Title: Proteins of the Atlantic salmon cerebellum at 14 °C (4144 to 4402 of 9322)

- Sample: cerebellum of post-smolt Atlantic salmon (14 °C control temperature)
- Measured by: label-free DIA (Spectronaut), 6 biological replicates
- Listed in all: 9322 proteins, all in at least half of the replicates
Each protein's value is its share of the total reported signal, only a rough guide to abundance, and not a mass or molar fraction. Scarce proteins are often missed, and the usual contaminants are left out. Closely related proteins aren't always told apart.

rank	gene name	protein	amount (ppm)
4144	LOC106600642	Phosphatidylinositol transfer protein beta isoform-like isoform X1	19
4145	LOC106613377	EH domain-containing protein 2-like	19
4146	RM43	39S ribosomal protein L43, mitochondrial	19
4147	LOC106573421	Serine/threonine-protein phosphatase 6 regulatory subunit 2-like isoform X1	19
4148	LOC106592890	Phospholysine phosphohistidine inorganic pyrophosphate phosphatase-like	19
4149	LOC106610761	Uncharacterized protein crybg1a isoform X1	19
4150	LOC100380865	Lysine--tRNA ligase	19
4151	LOC106561152	Talin-2-like isoform X1	19
4152	msi2h	RNA-binding protein Musashi homolog 2 isoform X1	19
4153	LOC106581268	28S ribosomal protein S23, mitochondrial-like	19
4154	stambp	STAM-binding protein	19
4155	LOC106579889	Uncharacterized protein C9orf172 homolog	19
4156	rpl34	60S ribosomal protein L34	19
4157	LOC106571902	IQ motif and SEC7 domain-containing protein 1-like isoform X1	19
4158	LOC106585387	Histidine triad nucleotide-binding protein 2, mitochondrial	19
4159	grip2	Glutamate receptor-interacting protein 2 isoform X1	19
4160	paca	Glucagon family neuropeptides isoform X1	19
4161	wdr48	WD repeat-containing protein 48	19
4162	LOC106567479	Histone-lysine N-methyltransferase EHMT1-like isoform X1	19
4163	hdac10	Histone deacetylase 10 isoform X1	19
4164	LOC106562322	Cleavage and polyadenylation specificity factor subunit 7-like isoform X1	19
4165	HPLN4	Hyaluronan and proteoglycan link protein 4	19
4166	LOC106587534	Ras-related protein R-Ras2 isoform X1	19
4167	LOC106609217	Diacylglycerol kinase	19
4168	LOC106595578	Hsp90 co-chaperone Cdc37	19
4169	LOC106565868	Rap1 GTPase-activating protein 1-like isoform X1	19
4170	LOC106613770	Protein unc-13 homolog A-like	19
4171	LOC106582368	Ras-related protein Rab-5B-like	19
4172	LOC106590032	N-chimaerin-like isoform X1	19
4173	LOC106563701	Phosphofurin acidic cluster sorting protein 1-like	19
4174	vps11	Vacuolar protein sorting-associated protein 11 homolog	19
4175	LOC106585088	Serine/threonine-protein phosphatase PGAM5, mitochondrial-like isoform X1	19
4176	CYSP2	Digestive cysteine proteinase 1	19
4177	LOC106581236	KH domain-containing, RNA-binding, signal transduction-associated protein 1-like isoform X1	19
4178	RBM4	RNA-binding protein 4	19
4179	SURF4	Surfeit locus protein 4	19
4180	LOC106577492	GrpE protein homolog	19
4181	hs1bp3	HCLS1-binding protein 3	19
4182	LOC106579998	Negative elongation factor B-like	19
4183	LOC106585689	Guanine nucleotide-binding protein G(Q) subunit alpha	19
4184	LOC106571434	Atypical kinase ADCK3, mitochondrial-like isoform X1	19
4185	gbg12	Guanine nucleotide-binding protein subunit gamma	19
4186	LOC106608716	Latrophilin-3-like	19
4187	LOC100286425	5-phosphohydroxy-L-lysine phospho-lyase	19
4188	RDH14	Retinol dehydrogenase 14	19
4189	LOC106565900	Immunoglobulin superfamily member 21-like isoform X1	18
4190	ppil4	Peptidyl-prolyl cis-trans isomerase	18
4191	LOC106608052	1-phosphatidylinositol 4,5-bisphosphate phosphodiesterase beta-1-like	18
4192	nup153	Nuclear pore complex protein Nup153 isoform X1	18
4193	LOC106611818	Eukaryotic peptide chain release factor subunit 1	18
4194	LOC106609700	Ras-related protein Rab-8B	18
4195	PDXK	Pyridoxal kinase	18
4196	LOC106599937	C2H2-type domain-containing protein	18
4197	LOC106571328	E3 UFM1-protein ligase 1	18
4198	NACA	Nascent polypeptide-associated complex subunit alpha	18
4199	LOC106574913	Protocadherin-17-like	18
4200	LOC106604635	Choline transporter-like protein	18
4201	PSD10	26S proteasome non-ATPase regulatory subunit 10	18
4202	LOC106575295	Anion exchange protein	18
4203	LOC106612896	Serine/threonine-protein kinase DCLK1-like isoform X1	18
4204	stub1	E3 ubiquitin-protein ligase CHIP	18
4205	LOC106568188	Glycolipid transfer protein-like	18
4206	LOC106564608	Centrosomal protein of 170 kDa-like	18
4207	LOC106587074	Oxidoreductase HTATIP2-like	18
4208	LOC106611695	Solute carrier family 25 member 51-like	18
4209	LOC106572186	Agrin	18
4210	LOC106588580	Synaptic vesicle glycoprotein 2A-like isoform X1	18
4211	ZIC1	Zinc finger protein ZIC 1	18
4212	LOC106573453	Metabotropic glutamate receptor 3	18
4213	xpo7	Exportin-7 isoform X1	18
4214	LOC106598992	CREB-regulated transcription coactivator 1-like isoform X1	18
4215	LOC106610364	Uncharacterized protein LOC106610364	18
4216	LOC106572338	small monomeric GTPase	18
4217	EXOC5	Exocyst complex component 5	18
4218	nup205	Nuclear pore complex protein Nup205	18
4219	LOC106603327	Non-histone chromosomal protein HMG-14A-like	18
4220	LOC106576188	Calcium/calmodulin-dependent protein kinase type 1D-like isoform X1	18
4221	syt16	Synaptotagmin-16 isoform X1	18
4222	psmb7	Proteasome subunit beta	18
4223	calua	Calumenin-A	18
4224	FA49B	CYFIP-related Rac1 interactor B	18
4225	LOC106579417	t-SNARE domain-containing protein 1-like	18
4226	LOC106588876	Transmembrane channel-like protein	18
4227	LOC106573851	Non-homologous end-joining factor 1-like isoform X1	18
4228	LOC106612818	Ribosome maturation protein SBDS	18
4229	LOC106574355	Protein NLRC3-like	18
4230	LOC106590610	T-complex protein 1 subunit epsilon	18
4231	LOC100196748	Quinone oxidoreductase-like protein 1 isoform X1	18
4232	LOC106612392	Striatin-4-like isoform X1	18
4233	rtn4ip1	Reticulon-4-interacting protein 1, mitochondrial	18
4234	LOC106563294	ADP-ribosylation factor-like protein 3 isoform X1	18
4235	LOC106609111	GRAM domain-containing protein 4-like isoform X1	18
4236	arcn1	Coatomer subunit delta	18
4237	LOC106561324	non-specific serine/threonine protein kinase	18
4238	LOC100136435	Serum lectin isoform 1 precursor isoform X1	18
4239	LOC106594940	Neurocalcin-delta A-like	18
4240	LOC106562233	Transcriptional repressor CTCF-like isoform X1	18
4241	LOC106612717	Leucine-rich repeat and fibronectin type III domain-containing protein 1-like protein isoform X1	18
4242	LOC106589130	Protein LYRIC-like isoform X1	18
4243	NU107	Nuclear pore complex protein	18
4244	LOC106579727	Valine--tRNA ligase	18
4245	LOC106570323	ATP-binding cassette sub-family F member 1-like	18
4246	LOC106603207	Neuroligin-2-like isoform X1	18
4247	mvb12b	Multivesicular body subunit 12B isoform X1	18
4248	itgav	Integrin alpha-V	18
4249	LOC106573701	Malonyl-CoA decarboxylase, mitochondrial-like	18
4250	LOC106612901	Rab5 GDP/GTP exchange factor-like	18
4251	LOC106604136	Complexin-2-like	18
4252	gmppb	mannose-1-phosphate guanylyltransferase	18
4253	LOC106563943	Metabotropic glutamate receptor 5-like	18
4254	zc3h18	Zinc finger CCCH domain-containing protein 18	18
4255	LOC106581141	CD166 antigen homolog A-like isoform X1	18
4256	LOC106611317	Metabotropic glutamate receptor 1-like isoform X1	18
4257	LOC106599064	choline-phosphate cytidylyltransferase	18
4258	LOC106587947	Tetraspanin	18
4259	LOC106565165	Protein KIAA1045-like isoform X1	18
4260	LOC106561375	Acylglycerol kinase, mitochondrial	18
4261	LOC106569287	NudC domain-containing protein 3-like	18
4262	MGST3	Microsomal glutathione S-transferase 3	18
4263	LOC106561755	CTD small phosphatase-like protein 2-A	18
4264	LOC106583473	Synaptophysin-like protein 1	18
4265	LOC106587329	Ubiquitin carboxyl-terminal hydrolase	18
4266	LOC106603370	Unconventional myosin-Ic-like isoform X1	18
4267	LOC106584135	Nucleoprotein TPR	18
4268	LOC106592356	Metabotropic glutamate receptor 5-like	18
4269	FACE1	CAAX prenyl protease	18
4270	LOC106578615	Receptor-type tyrosine-protein phosphatase N2-like isoform X1	18
4271	LOC106610788	Protein SCAF8-like isoform X1	18
4272	ETHE1	ETHE1 protein, mitochondrial	18
4273	LOC106609909	Choline transporter-like protein	18
4274	LOC106603861	BTB/POZ domain-containing protein KCTD16-like	18
4275	LOC106567449	Cytoplasmic polyadenylation element-binding protein 4-like isoform X1	18
4276	LOC106565909	Multifunctional fusion protein	18
4277	LOC106605930	Cullin-9-like isoform X1	18
4278	LOC106583397	Butyrophilin-like protein 2 isoform X1	18
4279	ABCE1	ATP-binding cassette sub-family E member 1	18
4280	nenf	Neudesin isoform X1	18
4281	LOC106561110	Heat shock factor-binding protein 1-like	18
4282	mfi2	Serotransferrin	18
4283	MSRA	peptide-methionine (S)-S-oxide reductase	18
4284	LOC106578675	SWI/SNF-related matrix-associated actin-dependent regulator of chromatin subfamily D member 3 isoform X1	18
4285	hdhd2	Haloacid dehalogenase-like hydrolase domain-containing protein 2 isoform X1	18
4286	tdrkh	Tudor and KH domain-containing protein isoform X1	18
4287	LOC106587180	Cytochrome b5-like	18
4288	LOC106570209	Lanosterol 14-alpha demethylase-like	18
4289	LOC106570060	exo-alpha-sialidase	18
4290	LOC106604513	H/ACA ribonucleoprotein complex subunit	18
4291	LOC106566997	ATP-dependent 6-phosphofructokinase	18
4292	LOC106566303	Calcium-transporting ATPase	18
4293	LOC106564825	Striatin-like isoform X1	18
4294	LOC106585071	Proliferating cell nuclear antigen	18
4295	ipo4	Importin-4	18
4296	LOC106567533	Protein transport protein Sec24A-like	18
4297	LOC106568474	Potassium/sodium hyperpolarization-activated cyclic nucleotide-gated channel 1-like	18
4298	LOC106582742	Potassium voltage-gated channel subfamily D member 3-like	18
4299	LOC106610060	Teneurin-3 isoform X1	18
4300	LOC106569188	3-dehydrosphinganine reductase	18
4301	PYRD	Dihydroorotate dehydrogenase (quinone), mitochondrial	18
4302	mgarp	Protein MGARP isoform X1	18
4303	LOC106611034	Autophagy-related protein 2 homolog B-like isoform X1	18
4304	LOC106592004	UPF0390 protein zgc136864-like	18
4305	LOC106602526	Choline transporter-like protein	18
4306	LOC106584033	Adenylate kinase 4, mitochondrial	18
4307	dguok	Deoxyguanosine kinase, mitochondrial isoform X1	18
4308	LOC106571410	RalBP1-associated Eps domain-containing protein 1-like isoform X1	18
4309	LOC106592965	Coronin-7-like	18
4310	LOC106602198	Tumor suppressor candidate 3	18
4311	LOC106560870	Cadherin-13-like isoform X1	18
4312	LOC106611166	Sodium/potassium/calcium exchanger 4-like isoform X1	18
4313	LOC100380640	Glycylpeptide N-tetradecanoyltransferase	18
4314	LOC106586437	Basic leucine zipper and W2 domain-containing protein 1-A-like	18
4315	rab30	Ras-related protein Rab-30	18
4316	LOC106578559	Rho GTPase-activating protein 12-like isoform X1	18
4317	LOC106584324	Epidermal growth factor receptor substrate 15-like isoform X1	18
4318	LOC106564657	Mitochondrial Rho GTPase	18
4319	LOC106580376	Phosphatidylinositol transfer protein beta isoform isoform X1	18
4320	LOC106587652	Paired amphipathic helix protein Sin3a-like isoform X1	18
4321	LOC106600517	Ran-binding protein 3-like isoform X1	18
4322	LOC106571599	Protein FAM49A isoform X1	18
4323	prpf38a	Pre-mRNA-splicing factor 38A	18
4324	LOC106576015	Adenylyltransferase and sulfurtransferase MOCS3	18
4325	LOC100286439	Stromal membrane-associated protein 1	18
4326	tcf4	Transcription factor 4 isoform X1	18
4327	LOC106579760	D-beta-hydroxybutyrate dehydrogenase, mitochondrial-like	18
4328	LOC106589409	Metastasis-associated protein MTA3-like isoform X1	18
4329	LOC106578169	Fibrinogen alpha chain	18
4330	LOC106586624	Immunoglobulin superfamily member 3-like	18
4331	LOC106591262	Uncharacterized protein isoform X1	18
4332	tmem201	Transmembrane protein 201 isoform X1	18
4333	ap3m1	AP-3 complex subunit mu-1 isoform X1	18
4334	V26BB	Vacuolar protein sorting-associated protein 26B-B	18
4335	LOC106612595	Neurofilament heavy polypeptide-like isoform X1	18
4336	LOC100380784	Basement membrane-specific heparan sulfate proteoglycan core protein isoform X1	18
4337	ptpmt1	Phosphatidylglycerophosphatase and protein-tyrosine phosphatase 1 isoform X1	18
4338	LOC106594182	Protocadherin beta-16-like	18
4339	LOC106583956	Gamma-glutamyltransferase YwrD	18
4340	LOC100380669	Myosin-9 isoform X1	18
4341	LOC106581192	Calfacilitin-like	18
4342	LOC100380867	Eukaryotic translation initiation factor 4B isoform X1	18
4343	LOC106590780	TGF-beta-activated kinase 1 and MAP3K7-binding protein 1-like	18
4344	LOC106572368	Plexin-A1-like isoform X1	18
4345	odr4	Protein odr-4 homolog	18
4346	pip4k2a	Phosphatidylinositol 5-phosphate 4-kinase type-2 alpha	18
4347	BDH2	3-hydroxybutyrate dehydrogenase type 2	18
4348	LOC106599430	Laminin subunit gamma-1-like	18
4349	LOC106592054	Cartilage acidic protein 1-like	18
4350	LOC106613944	Protein-glutamine gamma-glutamyltransferase K-like	18
4351	LOC106594696	Uncharacterized protein DDB_G0290685-like	17
4352	AAAD	Arylacetamide deacetylase	17
4353	LOC106566299	ER membrane protein complex subunit 1	17
4354	mrps26	28S ribosomal protein S26, mitochondrial	17
4355	LOC106606945	ribonuclease Z	17
4356	APOA4	Apolipoprotein A-IV	17
4357	LOC106608156	Protein farnesyltransferase subunit beta	17
4358	dnah9	Dynein heavy chain 9, axonemal	17
4359	LOC106586346	DnaJ homolog subfamily B member 11-like	17
4360	LOC106590368	Clavesin-1-like	17
4361	vcan	Versican core protein	17
4362	PPIL1	Peptidyl-prolyl cis-trans isomerase	17
4363	DCUP	Uroporphyrinogen decarboxylase	17
4364	LOC106571089	Protein max-like	17
4365	LOC106581338	NADH dehydrogenase (Ubiquinone) complex I, assembly factor 6-like	17
4366	LOC106565215	phosphatidate phosphatase	17
4367	LOC106579628	protein disulfide-isomerase	17
4368	wdr54	WD repeat-containing protein 54	17
4369	pam	Peptidyl-glycine alpha-amidating monooxygenase isoform X1	17
4370	LOC106565330	protein-tyrosine-phosphatase	17
4371	LOC106584719	Eukaryotic translation initiation factor 3 subunit J	17
4372	LOC106609561	Protein kinase C and casein kinase substrate in neurons protein 2-like	17
4373	kbtbd11	Kelch repeat and BTB domain-containing protein 11	17
4374	LOC106596382	ubiquitinyl hydrolase 1	17
4375	LOC106585263	Proactivator polypeptide-like	17
4376	LOC106600329	DDB1- and CUL4-associated factor 8-like isoform X1	17
4377	IAH1	Isoamyl acetate-hydrolyzing esterase 1 homolog	17
4378	LOC106576513	YY1-associated factor 2-like	17
4379	TXND1	Thioredoxin domain-containing protein 1	17
4380	LOC106582181	Translationally-controlled tumor protein homolog isoform X2	17
4381	LOC106586757	non-specific serine/threonine protein kinase	17
4382	LOC106610665	MAM domain-containing glycosylphosphatidylinositol anchor protein 2-like isoform X1	17
4383	LOC106571256	Kinase D-interacting substrate of 220 kDa-like isoform X1	17
4384	LOC106563006	G protein-coupled receptor kinase	17
4385	LOC106601997	Oxidoreductase GLYR1 isoform X1	17
4386	dut	Deoxyuridine 5'-triphosphate nucleotidohydrolase	17
4387	LOC106595628	serine/threonine-protein phosphatase 6 regulatory ankyrin repeat subunit A-like	17
4388	ezr	Ezrin	17
4389	LOC106606163	39S ribosomal protein L13, mitochondrial-like	17
4390	LOC106589265	Gamma-tubulin complex component	17
4391	LOC106582656	Mitochondrial import receptor subunit TOM34-like	17
4392	LOC106608942	Histidine N-acetyltransferase-like	17
4393	VRK1	Serine/threonine-protein kinase VRK1	17
4394	LOC106573004	Isocitrate dehydrogenase	17
4395	LOC106592084	Uncharacterized protein LOC106592084	17
4396	LOC106564895	Diacylglycerol kinase	17
4397	LOC106576680	Golgi-specific brefeldin A-resistance guanine nucleotide exchange factor 1-like isoform X1	17
4398	ctcf	Transcriptional repressor CTCF isoform X1	17
4399	SGTA	Small glutamine-rich tetratricopeptide repeat-containing protein A	17
4400	ccz1	Vacuolar fusion protein CCZ1 homolog isoform X1	17
4401	LOC106569141	Adhesion G protein-coupled receptor L2-like isoform X1	17
4402	LOC106599563	Serotransferrin-1-like	17